Title: Il10rb Interleukin-10 receptor subunit beta in Mus musculus [Q61190]

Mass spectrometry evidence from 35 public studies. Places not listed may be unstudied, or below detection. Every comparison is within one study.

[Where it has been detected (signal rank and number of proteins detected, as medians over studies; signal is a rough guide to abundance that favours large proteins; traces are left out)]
IMG microglial cells: no. 880 of 7300 (1 study)
MEF cells: no. 1900 of 5100 (1 study)
colon epithelium (Mus musculus with Citrobacter rodentium): no. 2900 of 6300 (1 study)
small intestine epithelium: no. 2700 of 4900 (1 study)
colon epithelial cells: no. 3400 of 7300 (2 studies, 3100 to 3600)
CD8+ T cells: no. 3700 of 7000 (2 studies, 2900 to 4400)
intestinal epithelial cells: no. 3700 of 7300 (1 study)
C2C12 cells: no. 3800 of 7200 (1 study)
Neuro-2a cells: no. 4000 of 7200 (2 studies, 2800 to 5100)
gonadal white adipocytes: no. 4200 of 7600 (1 study)
intestine: no. 4500 of 7800 (2 studies, 3600 to 5400)
large intestine: no. 4400 of 7300 (1 study)
jejunum: no. 4500 of 7600 (2 studies, 3100 to 6000)
ileum: no. 4100 of 6100 (1 study)
distal colon: no. 4200 of 6000 (1 study)
bone marrow inflammatory monocytes: no. 4400 of 6700 (1 study)
kidney glomerulus: no. 5500 of 8800 (1 study)
hepatoma cells: no. 5800 of 8600 (1 study)
colon: no. 6000 of 8800 (1 study)

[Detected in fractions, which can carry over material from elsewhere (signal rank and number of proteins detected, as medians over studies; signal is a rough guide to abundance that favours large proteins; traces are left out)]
B16-F1R2 cells, extracellular vesicles: no. 140 of 1500 (1 study)
B16-F1 cells, extracellular vesicles: no. 160 of 1500 (1 study)
B16-F10 cells, extracellular vesicles: no. 220 of 1400 (2 studies, 180 to 270)
M1 myeloid leukemia cells, cell surface: no. 200 of 800 (1 study)

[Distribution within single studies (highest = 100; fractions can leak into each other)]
blastocyst 100, morula 76, 8-cell embryo 50, 4-cell embryo 22, down to MII oocytes 8
fractions of 4T1 cells: 2800 g pellet 100, small extracellular vesicles 90, large extracellular vesicles 89, blebbisomes 31, down to motile vesicles 24

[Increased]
mouse oocytes and preimplantation embryos; 8-cell embryo vs 4-cell embryo: 2.1-fold (n=3)
CD19+ B cells sorted from lymph nodes of adult C57BL/6 mice; LPS and IL-4 (24 h) vs naive: 7.2-fold (n=3)
MutuDC dendritic cell line from mouse; CpG vs mock: 2.9-fold (n=3)
MutuDC dendritic cell line from mouse; bafilomycin A1 vs mock: 9.4-fold (n=3)

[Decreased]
splenic CD23+ B cells from mice, purified and stimulated in vitro; TLR9 ligand added vs none, in wild-type B cells stimulated with anti-IgM and anti-CD40: 3.4-fold (n=4)
splenic CD23+ B cells from mice, purified and stimulated in vitro; TLR9 ligand added vs none, in Rock1 knockout B cells stimulated with anti-IgM and anti-CD40: 3.3-fold (n=4)
mouse macrophages in culture; Neisseria OMVs (50 µg/mL, 24 h) vs PBS: 3.7-fold (n=3)
macrophages differentiated in culture from mouse Hoxb8 progenitors with M-CSF; LPS (100 ng/ml, 24 h) vs untrained: quantified only in untrained (n=4)

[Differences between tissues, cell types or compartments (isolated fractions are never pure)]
extracellular vesicles from mouse 4T1 breast cancer cells; MoVes vs small EVs: 3.3-fold lower (n=3)
extracellular vesicles from mouse 4T1 breast cancer cells; MoVes vs large EVs: 4.1-fold lower (n=3)
Mus musculus T-cell blasts; TIS vs parental cell lysate: 8.4-fold higher (n=3)
Mus musculus T-cell blasts; exosomes vs parental cell lysate: 12-fold higher (n=3)
Mus musculus T-cell blasts; TIS vs parental cell lysate: 18-fold higher (n=3)

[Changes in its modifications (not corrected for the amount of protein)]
S334 phosphorylation (Q61190): mouse 3T3-L1 adipocytes differentiated in culture; chronic insulin vs untreated, both insulin-stimulated: 2.2-fold higher (n=4)